**Sdf4, 45 kDa calcium-binding protein in Rattus norvegicus [Q91ZS3]**

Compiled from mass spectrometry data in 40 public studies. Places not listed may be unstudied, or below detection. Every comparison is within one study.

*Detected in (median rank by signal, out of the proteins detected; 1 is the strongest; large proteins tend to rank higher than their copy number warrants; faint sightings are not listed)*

neurointermediate lobe of pituitary — no. 1000 of 7400 (2 studies, 890 to 1100)
RCS cells — no. 1100 of 3400 (1 study)
bone marrow mesenchymal stromal cells — no. 1800 of 7300 (1 study)
glomerulus — no. 2000 of 6200 (1 study)
cardiac fibroblasts — no. 1400 of 2800 (1 study)
INS-1 832/13 cells — no. 1500 of 3200 (1 study)
atrial cardiomyocytes — no. 1800 of 4400 (1 study)
spermatids — no. 1800 of 4200 (1 study)
right atrium — no. 2100 of 5700 (1 study)
R28 cells — no. 1800 of 4200 (1 study)
urine — no. 1300 of 1900 (1 study)
primitive heart tube — no. 2500 of 7100 (1 study)
left atrium — no. 2400 of 5600 (1 study)
testis — no. 1700 of 3000 (4 studies, 1200 to 2400)
liver — no. 2000 of 3600 (4 studies, 1300 to 2900)
right ventricle — no. 2500 of 5300 (1 study)
spleen — no. 1800 of 2600 (1 study)
heart primordium — no. 3000 of 7200 (1 study)
kidney tubules — no. 2800 of 5900 (1 study)
PC12 cells — no. 2300 of 3900 (1 study)
submandibular gland — no. 2700 of 4700 (1 study)
heart — no. 3200 of 6700 (1 study)
spermatocytes — no. 2600 of 4300 (1 study)
lateral septum — no. 2500 of 3800 (1 study)
INS-1E cells — no. 4200 of 10000 (1 study)
INS-1 cells — no. 3000 of 5000 (1 study)
cultured neuronal cells — no. 3600 of 6300 (1 study)
cardiomyocytes — no. 3100 of 4800 (2 studies, 2800 to 3400)
left ventricle — no. 3400 of 5400 (1 study)
kidney — no. 4200 of 7600 (2 studies, 3900 to 4400)
hippocampus — no. 4500 of 8000 (3 studies, 3300 to 5100)

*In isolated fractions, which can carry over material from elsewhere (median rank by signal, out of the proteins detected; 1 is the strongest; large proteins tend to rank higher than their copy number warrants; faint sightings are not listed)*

spermatids, manchette — no. 200 of 1700 (1 study)
L6 myoblasts, membranes — no. 450 of 6200 (1 study)
C6 cells, culture medium — no. 160 of 630 (1 study)
INS-1E cells, membranes — no. 1600 of 9300 (1 study)

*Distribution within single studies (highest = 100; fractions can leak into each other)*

testis 100, lung 21, kidney 18
tumor cell spheroids 100, microvascular fragment spheroids 30, angiotumoroids 21
fractions of INS-1E cells: membranes 100, nucleus 31, whole 28, cytoplasm 3

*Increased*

liver of adult female Wistar rats | pregnancy (day 18 of gestation) vs non-pregnant | 2× (n=7)
neonatal rat ventricular myocytes in culture | Tbx18 transduction vs GFP transduction | 1.8× (n=5)
T10 spinal cord tissue of adult female rats | spinal cord injury vs sham-operated control | quantified only in injury (n=3)

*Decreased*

angiotumoroids of primary rat breast tumor cells co-cultured with adipose-derived microvascular fragments in low-attachment culture vs spheroids of primary rat breast tumor cells grown in low-attachment culture | angiotumoroid (tumor cells plus microvascular fragments) vs tumor cell spheroid | 4.7× (n=4)
rat INS-1E insulinoma cells | thapsigargin 200 nM (24 h) vs untreated | 1.7× (n=2)
membrane-enriched fraction of rat L6 myoblast cell line differentiated into myotubes | 3 days of differentiation vs undifferentiated myoblasts | 1.8× (n=3)
membrane-enriched fraction of rat L6 myoblast cell line differentiated into myotubes | 7-day myotubes vs undifferentiated myoblasts | 2× (n=3)

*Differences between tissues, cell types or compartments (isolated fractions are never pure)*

Rattus norvegicus | cardiac fibroblasts vs cardiomyocytes | 2.3× higher (n=3)
Rattus norvegicus INS-1E cells | cytoplasm vs total lysate | 13× lower (n=3)
Rattus norvegicus INS-1E cells | membrane fraction vs total lysate | 2.9× higher (n=3)
heart tissue of rats | left atrium vs left ventricle | 1.7× higher (n=3)
Rattus norvegicus | testis vs kidney | 5.6× higher (n=4)